I79_013226, 40S ribosomal protein SA in Cricetulus griseus

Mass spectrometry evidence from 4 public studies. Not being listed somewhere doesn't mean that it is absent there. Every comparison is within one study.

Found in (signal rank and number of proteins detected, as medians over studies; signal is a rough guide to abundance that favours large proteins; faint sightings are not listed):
• CHO-K1GS cells  rank 210 of 4700 (1 study)
• CHO-K1 cells  rank 470 of 4400 (3 studies, 41 to 520)

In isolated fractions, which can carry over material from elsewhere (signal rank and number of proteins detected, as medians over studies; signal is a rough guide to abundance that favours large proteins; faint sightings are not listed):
• CHO cells, subcellular fractions pooled  rank 120 of 4600 (1 study)